Fission yeast (Schizosaccharomyces pombe) proteome after 4 h of phosphate starvation versus before starvation (rows 1–317 of 951)

Fission yeast cells growing in complete medium were moved to medium lacking inorganic phosphate, and whole-cell protein extracts were compared with those taken just before the transfer. Phosphate is needed for nucleic acids, phospholipids and ATP. Cells deprived of it switch on phosphate scavenging and autophagy, slow ribosome production, and eventually enter quiescence. This page covers an early point in that transition.

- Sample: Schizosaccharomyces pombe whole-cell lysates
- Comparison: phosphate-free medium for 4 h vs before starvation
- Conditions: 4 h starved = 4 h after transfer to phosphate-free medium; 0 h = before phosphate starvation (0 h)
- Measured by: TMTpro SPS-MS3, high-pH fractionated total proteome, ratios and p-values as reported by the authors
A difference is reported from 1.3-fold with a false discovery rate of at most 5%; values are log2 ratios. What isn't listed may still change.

Of 3674 proteins compared, 579 were higher and 372 lower in “4 h starved” than in “0 h”.

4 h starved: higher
symbol	accession	protein	log2_fold_change
urg1	Q9US41	Uracil-regulated protein 1	+4.0
SPCC1739.08c	O74470	Uncharacterized oxidoreductase C1739.08c	+3.6
SPAC922.03	Q9URX3	Probable 1-aminocyclopropane-1-carboxylate deaminase	+3.2
stb3	Q9P7B0	Protein STB3 homolog	+3.0
urg2	Q9US43	Putative uracil phosphoribosyltransferase urg2	+3.0
alr2	Q9P5N3	Putative alanine racemase 2	+3.0
gcd1	O59812	Glucose-6-phosphate 1-dehydrogenase gcd1	+2.9
cta3	P22189	Sodium/potassium exporting P-type ATPase cta3	+2.9
mmf2	Q9UR06	Protein mmf2, mitochondrial	+2.9
SPAC2E11.17	O14082	Uncharacterized protein UNK4.17	+2.9
SPAC27F1.05c	Q10174	Uncharacterized aminotransferase C27F1.05c	+2.8
inv1	O59852	Invertase	+2.8
isp4	P40900	Sexual differentiation process protein isp4	+2.8
SPAC4H3.03c	Q10211	Uncharacterized protein C4H3.03c	+2.7
SPCPB1C11.02	Q9C0V0	Probable amino-acid permease PB1C11.02	+2.7
SPAC27D7.11c	O42665	Uncharacterized but2-like protein C27D7.11c	+2.7
SPAC1399.04c	Q9HE15	Uracil phosphoribosyltransferase 2	+2.6
SPBC1289.14	Q7LKY2	Adducin-related protein C1289.14	+2.6
SPBPB2B2.06c	Q9HDU9	Uncharacterized protein PB2B2.06c	+2.5
SPBC1683.06c	Q9P6J4	Uncharacterized protein C1683.06c	+2.5
SPAC977.17	Q9P7T9	Uncharacterized membrane protein C977.17	+2.4
SPAPJ691.02	Q9URW3	Protein yippee-like PJ691.02	+2.4
mug108	O14015	Meiotically up-regulated gene 108 protein	+2.3
rds1	P53693	Protein rds1	+2.3
SPBC24C6.09c	O74770	Probable phosphoketolase	+2.2
SPCC550.07	O59805	Putative amidase C550.07	+2.2
lsd90	A9ZLL8	Protein lsd90	+2.1
SPBPB2B2.01	Q9HDV2	Uncharacterized amino-acid permease PB2B2.01	+2.1
SPBC1683.01	Q9P6J9	Putative inorganic phosphate transporter C1683.01	+2.1
ssd2	Q9UTM8	Succinate-semialdehyde dehydrogenase [NADP(+)] 2	+2.1
SPAC23H3.15c	P78890	Uncharacterized protein C23H3.15c	+2.0
SPCC965.06	O59826	Putative voltage-gated potassium channel subunit beta	+2.0
SPAPB1A11.03	Q9HDX2	FMN-dependent alpha-hydroxy acid dehydrogenase PB1A11.03	+2.0
mug147	O60057	Meiotically up-regulated gene 147 protein	+2.0
SPAPB1A11.02	Q9HDX3	AB hydrolase superfamily protein B1A11.02	+2.0
SPBC1271.09	O94342	Probable metabolite transport protein C1271.09	+2.0
car1	P37818	Arginase	+2.0
SPCC794.04c	O59814	Uncharacterized transporter C794.04c	+2.0
ste7	Q10136	Protein ste7	+1.9
gld1	O13702	Glycerol dehydrogenase 1	+1.9
SPAC3G6.07	O14143	Uncharacterized protein C3G6.07	+1.9
SPBC8E4.01c	O42885	Putative inorganic phosphate transporter C8E4.01c	+1.9
put4	Q9URZ3	Probable proline-specific permease put4	+1.9
hsp9	P50519	Heat shock protein hsp9	+1.9
SPAC1420.01c	Q9UTM5	Uncharacterized protein C1420.01c	+1.9
dao1	Q9Y7N4	D-amino-acid oxidase	+1.8
SPAC27D7.09c	O42663	Uncharacterized but2-like protein C27D7.09c	+1.8
hsp3101	O74914	Glutathione-independent glyoxalase hsp3101	+1.8
SPCC1393.12	O94724	Uncharacterized protein C1393.12	+1.8
ish1	Q9Y7X6	Stress response protein ish1	+1.8
SPAC32A11.02c	Q10327	Putative cell signaling protein	+1.8
SPAC513.02	Q9UT63	Probable phosphatase SPAC513.02	+1.8
isp6	P40903	Sexual differentiation process putative subtilase-type proteinase isp6	+1.8
SPCPB16A4.06c	Q96WU9	Uncharacterized protein PB16A4.06c	+1.7
urg3	Q9US42	Protein urg3	+1.7
SPAC4F10.17	O36029	Uncharacterized protein C4F10.17	+1.7
SPAC13C5.04	Q09686	Putative glutamine amidotransferase-like protein C13C5.04	+1.7
SPBC725.10	O94327	Translocator protein homolog	+1.7
SPAC521.04c	Q9P7B3	Putative cation exchanger C521.04c	+1.7
SPAC1039.02	Q9US39	Uncharacterized protein C1039.02	+1.7
SPBC30B4.09	G2TRP1	Putative uncharacterized protein C30B4.09	+1.6
hsp16	O14368	Heat shock protein 16	+1.6
SPCC338.12	O74989	Uncharacterized protein C338.12	+1.6
zrt1	O94639	Zinc-regulated transporter 1	+1.6
SPAC11D3.01c	Q10080	UPF0654 protein C11D3.01c	+1.6
SPAPB24D3.03	Q9C0Y9	Putative agmatinase 3	+1.6
SPBC11C11.06c	Q10195	Uncharacterized protein C11C11.06c	+1.6
icl2	Q9P6J1	Mitochondrial 2-methylisocitrate lyase	+1.6
tam13	G2TRQ0	Uncharacterized protein tam13	+1.6
SPAC3C7.13c	O14137	Probable glucose-6-phosphate 1-dehydrogenase C7.13c	+1.6
SPAC9E9.15	O14297	Uncharacterized protein C9E9.15	+1.6
xan1	O74885	Alpha-ketoglutarate-dependent xanthine dioxygenase xan1	+1.6
SPAC1039.06	Q9US35	D-serine dehydratase	+1.6
SPAC23D3.12	Q09852	Putative inorganic phosphate transporter C23D3.12	+1.6
SPAC4H3.08	Q10216	Uncharacterized oxidoreductase C4H3.08	+1.6
atg43	O13709	Mitophagy receptor atg43	+1.6
SPAC2F3.05c	O14088	Uncharacterized oxidoreductase C2F3.05c	+1.6
tms1	P36624	Sorbitol dehydrogenase	+1.6
SPAC1399.01c	Q9HE12	Putative purine permease C1399.01c	+1.5
gut2	O14400	Glycerol-3-phosphate dehydrogenase, mitochondrial	+1.5
SPCPB16A4.07	G2TRU3	Uncharacterized protein PB16A4.07	+1.5
SPAC637.03	O94440	Uncharacterized protein C637.03	+1.5
cao1	Q9P7F2	Copper amine oxidase 1	+1.5
aif1	Q10499	Apoptosis-inducing factor 1	+1.5
atg13	O36019	Autophagy protein 13	+1.5
SPCC1223.09	O74409	Uricase	+1.5
SPBC215.11c	O94315	Uncharacterized oxidoreductase C215.11c	+1.5
SPAC513.07	Q9UT59	Putative uncharacterized oxidoreductase C513.07	+1.4
SPBC1711.11	Q9P779	Sorting nexin C1711.11	+1.4
SPAC521.03	Q9P7B4	NADP-dependent 3-hydroxy acid dehydrogenase	+1.4
SPAC16A10.01	P87293	Uncharacterized protein C16A10.01	+1.4
rho5	Q9HE04	GTP-binding protein rho5	+1.4
hsp104	O94641	Heat shock protein 104	+1.4
SPAC22F8.05	Q9UUI7	Putative alpha,alpha-trehalose-phosphate synthase [UDP-forming] 100 kDa subunit	+1.4
SPCC191.01	O94733	Uncharacterized protein C191.01	+1.4
cta1	P55306	Catalase	+1.4
SPCC4G3.12c	P87237	Uncharacterized RING finger protein C4G3.12c	+1.4
mug190	Q9USG8	Meiotically up-regulated gene 190 protein	+1.4
ssa1	Q10265	Probable heat shock protein ssa1	+1.4
SPAC1039.01	Q9US40	Uncharacterized amino-acid permease C1039.01	+1.4
gde1	Q9C104	Glycerophosphocholine phosphodiesterase gde1	+1.4
fip1	Q09919	Plasma membrane iron permease	+1.3
srx1	Q9URV9	Sulfiredoxin	+1.3
SPAC9E9.09c	O14293	Putative aldehyde dehydrogenase-like protein C9E9.09c	+1.3
mal1	Q9P6J3	Alpha-glucosidase	+1.3
SPBC21C3.19	Q9P7K6	SDO1-like protein C21C3.19	+1.3
SPBC725.03	O94322	Uncharacterized protein C725.03	+1.3
SPBC8E4.03	O42887	Putative agmatinase 2	+1.3
cao2	O42890	Copper amine oxidase-like protein cao2	+1.3
sib2	Q9P7T0	L-ornithine N(5)-monooxygenase	+1.3
egt1	O94632	Ergothioneine biosynthesis protein 1	+1.3
SPCC1494.01	Q7LL04	UPF0676 protein C1494.01	+1.2
fmp46	Q9UTA2	Putative redox protein fmp46, mitochondrial	+1.2
srk1	O94547	Serine/threonine-protein kinase srk1	+1.2
gal7	Q9HDU5	Galactose-1-phosphate uridylyltransferase	+1.2
ATG10	Q9UTD5	Ubiquitin-like-conjugating enzyme ATG10	+1.2
gst3	Q9P6M1	Glutathione S-transferase 3	+1.2
maf1	O14109	Repressor of RNA polymerase III transcription maf1	+1.2
SPBC19C7.04c	O60153	Uncharacterized protein C19C7.04c	+1.2
SPAC2E1P3.01	Q9P7F4	Zinc-type alcohol dehydrogenase-like protein C2E1P3.01	+1.2
SPAC19G12.09	O13848	NAD/NADP-dependent indole-3-acetaldehyde reductase	+1.2
exg3	O74799	Glucan 1,3-beta-glucosidase 3	+1.2
SPBC1773.03c	O94562	Uncharacterized aminotransferase C1771.03c	+1.2
slt1	O13791	Protein slt1	+1.2
SPBC30D10.14	O14359	Uncharacterized AIM2 family protein C30D10.14	+1.2
SPBC1685.05	O74325	PDZ domain-containing protein C1685.05	+1.2
SPBC119.03	O42898	Probable catechol O-methyltransferase 1	+1.2
gpx1	O59858	Glutathione peroxidase-like peroxiredoxin gpx1	+1.2
SPCC320.06	O59783	Uncharacterized protein C320.06	+1.2
etr1	Q10488	Enoyl-[acyl-carrier-protein] reductase, mitochondrial	+1.2
gti1	O14367	Gluconate transport inducer 1	+1.2
SPAC4D7.02c	O14169	Phosphatidylglycerol phospholipase C	+1.2
SPCC16A11.15c	Q9USM2	Uncharacterized protein C16A11.15c	+1.1
pcd1	Q09190	Putative cytidine deaminase	+1.1
dak2	O74215	Dihydroxyacetone kinase 2	+1.1
arg7	P40369	Argininosuccinate lyase	+1.1
pka1	P40376	cAMP-dependent protein kinase catalytic subunit	+1.1
SPAC23C11.06c	O13912	Uncharacterized protein C23C11.06c	+1.1
prl65	G2TRL4	Putative primary metabolism protein prl65	+1.1
SPCC61.03	O94347	ATP-dependent (S)-NAD(P)H-hydrate dehydratase	+1.1
mug35	O94435	Meiotically up-regulated gene 35 protein	+1.1
SPAC24B11.05	Q09893	Uncharacterized protein C24B11.05	+1.1
mug143	P87133	Meiotically up-regulated gene 143 protein	+1.1
SPBC1271.05c	O94338	AN1-type zinc finger protein C1271.05c	+1.1
SPBC1773.06c	O94564	Zinc-type alcohol dehydrogenase-like protein C1773.06c	+1.1
mug182	O13725	NAD(P)H-hydrate epimerase	+1.1
sut1	O14091	General alpha-glucoside permease	+1.1
ntp1	O42893	Cytosolic neutral trehalase	+1.1
msa1	Q10277	Multicopy suppressor of sporulation protein msa1	+1.1
pxa1	O14200	PXA domain protein 1	+1.0
SPBC800.14c	Q9C0W5	Uncharacterized mitochondrial membrane protein C800.14c	+1.0
dhd1	Q9UT60	Probable D-xylose 1-dehydrogenase (NADP(+))	+1.0
sib1	Q9P7T1	Hydroxamate-type ferrichrome siderophore peptide synthetase	+1.0
SPCC63.13	Q9Y7T9	Uncharacterized J domain-containing protein C63.13	+1.0
SPCC1739.01	O74463	Uncharacterized protein C1739.01	+1.0
SPAC922.07c	Q9URW9	Putative aldehyde dehydrogenase-like protein C922.07c	+1.0
rsv2	Q9Y815	Zinc finger protein rsv2	+1.0
chz1	Q10239	Histone H2A.Z-specific chaperone chz1	+1.0
uga1	O13837	4-aminobutyrate aminotransferase	+1.0

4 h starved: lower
gene_name	accession	protein_name	log2_fold_change
SPCC24B10.18	Q9P7I8	UPF0390 protein C24B10.18	-2.3
ptr2	Q9P380	Probable peptide transporter ptr2	-2.2
spe2	Q9P7E3	S-adenosylmethionine decarboxylase proenzyme	-2.0
spe1	Q9UQW9	Ornithine decarboxylase	-1.9
vht1	O13880	Vitamin H transporter 1	-1.7
SPBC32H8.05	Q96WW3	UPF0642 protein C32H8.05	-1.6
rpl3002	Q9UTP0	Large ribosomal subunit protein eL30B	-1.4
SPCC330.07c	Q12519	Uncharacterized MFS-type transporter C330.07c	-1.4
bud20	Q9P370	Zinc finger protein bud20	-1.4
SPAC3F10.08c	Q10183	Uncharacterized protein C3F10.08c	-1.2
SPBPB2B2.09c	Q9HDU6	Probable 2-dehydropantoate 2-reductase	-1.2
SPCC2H8.02	Q9Y7Q9	Probable metabolite transporter C2H8.02	-1.2
aap1	Q92367	Amino-acid permease 1	-1.2
grn1	O74791	GTPase grn1	-1.2
ubi1	P0CH06	Ubiquitin-ribosomal protein eL40A fusion protein	-1.1
nsa2	Q9UU79	Ribosome biogenesis protein nsa2	-1.1
SPCC23B6.02c	Q9UUA0	Shuttling pre-60S factor C23B6.02c	-1.1
rbp28	O14044	Pre-rRNA-processing protein pno1	-1.1
nog2	O14236	Nucleolar GTP-binding protein 2	-1.1
nog1	O94659	Probable nucleolar GTP-binding protein 1	-1.0
sda1	Q10342	Protein sda1	-1.0
pex5	O94325	Peroxisomal targeting signal receptor	-1.0
dbp2	P24782	ATP-dependent RNA helicase dbp2	-0.9
spb1	O42832	AdoMet-dependent rRNA methyltransferase spb1	-0.9
cat1	Q9URZ4	Cationic amino acid transporter 1	-0.9
SPAC683.02c	Q9HFF2	Uncharacterized protein C683.02c	-0.9
nop16	Q9Y7Z1	Nucleolar protein 16	-0.9
SPBC56F2.08c	O60059	Pumilio domain-containing protein C56F2.08c	-0.9
leu1	P18869	3-isopropylmalate dehydrogenase	-0.9
fkbp39	O74191	FK506-binding protein 39 kDa	-0.9
SPBC1711.05	Q9P785	LisH domain-containing protein C1711.05	-0.9
rlp7	P17937	Large ribosomal subunit protein uL30A	-0.9
rrp14c	O43082	Ribosomal RNA-processing protein 14-C	-0.9
bud23	Q10162	18S rRNA (guanine-N(7))-methyltransferase bud23	-0.9
Tf2-7	P0CT42	Transposon Tf2-7 polyprotein	-0.8
nop12	O13741	Nucleolar protein 12	-0.8
rrp36	Q9P6P2	rRNA biogenesis protein rrp36	-0.8
hem3	Q09899	Porphobilinogen deaminase	-0.8
rrp16	Q9UUI4	Ribosome biogenesis protein NOP53	-0.8
SPAC27F1.06c	Q10175	Probable peptidyl-prolyl cis-trans isomerase C27F1.06c	-0.8
SPAC977.12	Q9UTS7	Probable L-asparaginase 2	-0.8
gar2	P41891	Protein gar2	-0.8
rps601	P05752	Small ribosomal subunit protein eS6A	-0.8
mis3	O74777	KRR1 small subunit processome component homolog	-0.8
dbp3	Q10202	ATP-dependent RNA helicase dbp3	-0.8
SPCC1827.05c	O74978	Uncharacterized RNA-binding protein C1827.05c	-0.8
met6	O60062	Homoserine O-acetyltransferase	-0.8
SPBP4H10.14c	Q9P7D5	Uncharacterized protein P4H10.14c	-0.8
SPBP8B7.15c	O94264	Uncharacterized RING finger protein P8B7.15c	-0.7
dbp9	O60080	ATP-dependent RNA helicase dbp9	-0.7
SPAC4F8.04	O14180	Brix domain-containing protein C4F8.04	-0.7
SPBC365.04c	Q9Y7Y3	Uncharacterized RNA-binding protein C365.04c	-0.7
SPBC29A3.16	O59678	Ribosome biogenesis regulatory protein homolog	-0.7
rpl3001	P52808	Large ribosomal subunit protein eL30A	-0.7
SPCC550.11	O59809	Probable importin c550.11	-0.7
rpl702	P25457	Large ribosomal subunit protein uL30B	-0.7
rpl1603	O43004	Large ribosomal subunit protein uL13C	-0.7
rpl101	O74836	Large ribosomal subunit protein uL1B	-0.7
rrp12	Q9C0X8	Putative ribosomal RNA-processing protein 12	-0.7
lia1	Q9P6K9	Deoxyhypusine hydroxylase	-0.7
sss1	Q09827	Probable protein transport protein Sec61 subunit gamma	-0.7
naf1	O14360	H/ACA ribonucleoprotein complex non-core subunit NAF1	-0.7
sen1	Q92355	Helicase sen1	-0.7
ebp2	O13802	Probable rRNA-processing protein ebp2	-0.7
kri1	Q09799	Protein kri1	-0.7
ker1	Q9P7P1	DNA-directed RNA polymerase I subunit rpa14	-0.7
ura3	P32747	Dihydroorotate dehydrogenase (quinone), mitochondrial	-0.7
rio1	O42650	Serine/threonine-protein kinase rio1	-0.7
rpa34	Q9USZ4	DNA-directed RNA polymerase I subunit rpa34	-0.7
rpp103	Q9UU78	Large ribosomal subunit protein P1C	-0.7
ppp1	O60164	Pescadillo homolog	-0.7
gly1	O13940	Probable low-specificity L-threonine aldolase	-0.7
rpl1001	Q09127	Large ribosomal subunit protein uL16A	-0.7
rrp15	Q9UTD7	Ribosomal RNA-processing protein 15	-0.7
rpl2001	P0CT68	Large ribosomal subunit protein eL20A	-0.7
rps602	Q9C0Z7	Small ribosomal subunit protein eS6B	-0.7
lsg1	Q10190	Large subunit GTPase 1	-0.7
rps2402	O59865	Small ribosomal subunit protein eS24B	-0.7
tif5	Q09689	Probable eukaryotic translation initiation factor 5	-0.7
mug64	Q10253	Meiotically up-regulated gene 64 protein	-0.7
rlp24	Q10353	Ribosome biogenesis protein rlp24	-0.7
tsr1	O13956	Ribosome biogenesis protein tsr1	-0.7
cbf5	O14007	H/ACA ribonucleoprotein complex subunit cbf5	-0.7
SPAC8F11.04	Q9UT32	Putative ribosome biogenesis protein C8F11.04	-0.6
rpl2801	P57728	Large ribosomal subunit protein uL15B	-0.6
rps1902	P79016	Small ribosomal subunit protein eS19B	-0.6
brx1	Q9HGL6	Ribosome biogenesis protein brx1	-0.6
ltv1	Q10191	Protein LTV1	-0.6
rpa1	P15398	DNA-directed RNA polymerase I subunit rpa1	-0.6
nsa1	O94698	Ribosome biogenesis protein nsa1	-0.6
rpa2	Q9P7X8	Probable DNA-directed RNA polymerase I subunit RPA2	-0.6
rpl2802	P36585	Large ribosomal subunit protein uL15A	-0.6
has1	Q09916	ATP-dependent RNA helicase has1	-0.6
bfr2	Q9US05	Protein bfr2	-0.6
SPBC1711.16	Q9P775	Uncharacterized WD repeat-containing protein C17D11.16	-0.6
mak5	O74393	ATP-dependent RNA helicase mak5	-0.6
SPAC1A6.02	O13856	Uncharacterized WD repeat-containing protein C1A6.02	-0.6
nip7	Q1MTQ9	60S ribosome subunit biogenesis protein nip7	-0.6
imp4	O13823	U3 small nucleolar ribonucleoprotein protein imp4	-0.6
prh1	Q03319	Probable ATP-dependent RNA helicase prh1	-0.6
mak16	Q9UTE6	Protein mak16	-0.6
dri1	O13801	RNA-binding protein involved in heterochromatin assembly dri1	-0.6
SPCC965.10	O59830	Uncharacterized transcriptional regulatory protein C965.10	-0.6
aro4	Q9UT09	Phospho-2-dehydro-3-deoxyheptonate aldolase, tyrosine-inhibited	-0.6
SPAC926.08c	Q9UUG1	Ribosome production factor 2 homolog	-0.6
rmi1	Q10160	RecQ-mediated genome instability protein 1	-0.6
imp3	O13835	U3 small nucleolar ribonucleoprotein protein imp3	-0.6
utp6	O60188	U3 small nucleolar RNA-associated protein 6	-0.6
sua7	O13749	Transcription initiation factor IIB	-0.6
hgh1	Q10498	Protein HGH1 homolog	-0.6
rpa12	O94703	DNA-directed RNA polymerase I subunit RPA12	-0.6
tsr2	Q9UUA9	Pre-rRNA-processing protein tsr2	-0.6
nob1	Q9UTK0	20S-pre-rRNA D-site endonuclease nob1	-0.6
rpl401	Q9P784	Large ribosomal subunit protein uL4B	-0.6
SPBC4F6.14	O74400	Uncharacterized RNA-binding protein C4F6.14	-0.6
rpl3801	Q9USR7	Large ribosomal subunit protein eL38A	-0.6
mrt4	Q9USZ6	Ribosome assembly factor mrt4	-0.6
rps1202	O74322	Small ribosomal subunit protein eS12B	-0.6
rps802	Q9P7B2	Small ribosomal subunit protein eS8B	-0.6
rpl8	O13672	Large ribosomal subunit protein eL8	-0.6
rpl2102	O42706	Large ribosomal subunit protein eL21B	-0.6
SPAC18B11.06	Q09713	Uncharacterized protein C18B11.06	-0.6
dim1	Q9USU2	Dimethyladenosine transferase	-0.6
rps1602	P0CT65	Small ribosomal subunit protein uS9B	-0.6
efg1	Q09867	rRNA-processing protein efg1	-0.6
trm11	O94636	tRNA (guanine(10)-N(2))-methyltransferase	-0.6
SPAC56F8.03	Q10251	Eukaryotic translation initiation factor 5B	-0.6
gcd10	Q9HGL4	tRNA (adenine(58)-N(1))-methyltransferase non-catalytic subunit trm6	-0.6
rps1501	O94715	Small ribosomal subunit protein uS19A	-0.6
SPBC215.06c	O94311	UPF0743 protein C215.06c	-0.6
los1	O94258	Exportin-T	-0.6
rpl2702	O74538	Large ribosomal subunit protein eL27B	-0.6
sof1	O74340	Protein sof1	-0.6
ura7	O42644	CTP synthase	-0.6
rpb10	O13877	DNA-directed RNA polymerases I, II, and III subunit RPABC5	-0.6
rpl3201	O42935	Large ribosomal subunit protein eL32B	-0.6
apt1	O42842	Adenine phosphoribosyltransferase	-0.6
fcf1	O13610	rRNA-processing protein fcf1	-0.6
rrp3	Q9P6N8	ATP-dependent rRNA helicase rrp3	-0.6
rpl902	O74905	Large ribosomal subunit protein uL6B	-0.6
SPBC16D10.01c	Q1MTN8	Probable assembly chaperone of rpl4	-0.6
rps902	O59675	Small ribosomal subunit protein uS4B	-0.6
dbp6	Q76PD3	ATP-dependent RNA helicase dbp6	-0.6
nat10	P87115	RNA cytidine acetyltransferase	-0.6
rrb1	Q9P783	Ribosome assembly protein rrb1	-0.6
SPAC19B12.01	O36033	TPR repeat-containing protein C19B12.01	-0.6
rrp5	O74835	rRNA biogenesis protein rrp5	-0.6
rpl3401	O42846	Large ribosomal subunit protein eL34A	-0.6
ura1	Q09794	Multifunctional protein ura1	-0.6
rpc40	O94616	DNA-directed RNA polymerases I and III subunit RPAC1	-0.6
SPAC24H6.10c	Q09755	Putative phospho-2-dehydro-3-deoxyheptonate aldolase	-0.6
SPCC825.01	Q9USH9	Uncharacterized ABC transporter ATP-binding protein C825.01	-0.6
rps1001	O14112	Small ribosomal subunit protein eS10A	-0.6
rpl402	P35679	Large ribosomal subunit protein uL4A	-0.6
SPAC1142.04	Q9P7G0	Uncharacterized NOC2 family protein C1142.04	-0.6
rps3002	P0CT63	Small ribosomal subunit protein eS30B	-0.6
rps2201	P0CT58	Small ribosomal subunit protein uS8A	-0.6
utp17	O13878	U3 small nucleolar RNA-associated protein 17	-0.6

Factors that assemble the large ribosomal subunit fell already at 4 h, including nog1, nog2, nsa2, bud20 and spb1, as did the polyamine biosynthetic enzymes ornithine decarboxylase (spe1) and S-adenosylmethionine decarboxylase (spe2). A putative inorganic phosphate transporter (SPBC1683.01) rose about fourfold, and the uracil-regulated proteins urg1 and urg2 were among the most strongly induced.